== Oryza sativa Os05g0145600 (Os05g0145600 protein) [Q6ASS1] ==

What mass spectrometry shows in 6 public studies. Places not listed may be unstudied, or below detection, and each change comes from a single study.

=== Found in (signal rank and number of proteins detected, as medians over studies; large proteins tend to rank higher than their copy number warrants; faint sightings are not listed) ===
* shoot (Oryza sativa with Rhizoctonia solani)  #1500 of 4300 (1 study)
* shoot  #1600 of 4300 (1 study)
* leaf  #2200 of 7700 (4 studies, 2000 to 5300)
* seedling  #1900 of 4200 (1 study)
* seed  #3100 of 6000 (1 study)

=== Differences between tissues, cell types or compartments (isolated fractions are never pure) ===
* seed vs leaf, in Oryza sativa: 1.8× lower (n=3)